Streptomyces coelicolor SCO7304 (FAD-dependent oxidoreductase 2 FAD-binding domain-containing protein)

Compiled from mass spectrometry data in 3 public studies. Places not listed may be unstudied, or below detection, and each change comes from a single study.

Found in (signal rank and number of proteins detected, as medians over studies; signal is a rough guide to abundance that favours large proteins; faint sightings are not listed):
- cultured cells | no. 1200 of 2000 (1 study)

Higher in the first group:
- 41 h vs 29 h after inoculation (after vs before phosphate depletion) [mycelium of Streptomyces coelicolor M145 from batch fermentations]: quantified only in M145 41 h (n=3)

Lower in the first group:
- strain 2H1I vs wild type [Streptomyces coelicolor colonies grown on SFM agar]: 4.4× (n=3)
- strain 8H1B vs wild type [Streptomyces coelicolor colonies grown on SFM agar]: quantified only in Wild type (n=3)
- strain 9H1A vs wild type [Streptomyces coelicolor colonies grown on SFM agar]: 2.6× (n=3)
- strain 9H1B vs wild type [Streptomyces coelicolor colonies grown on SFM agar]: quantified only in Wild type (n=3)